# PDLIM3, PDZ and LIM domain protein 3 in Equus caballus [A0A3Q2I6V4]

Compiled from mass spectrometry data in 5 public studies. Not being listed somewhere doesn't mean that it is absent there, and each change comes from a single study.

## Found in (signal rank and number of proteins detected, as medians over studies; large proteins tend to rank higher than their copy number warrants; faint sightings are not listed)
* deep digital flexor tendon [rank 1000 of 3900 (1 study)]
* superficial digital flexor tendon [rank 1100 of 4600 (1 study)]
* common digital extensor tendon [rank 1100 of 3800 (1 study)]
* myofibroblasts [rank 1500 of 3200 (1 study)]
* left atrium [rank 1600 of 2800 (2 studies, 1500 to 1600)]
* right atrium [rank 2100 of 3900 (2 studies, 1500 to 2700)]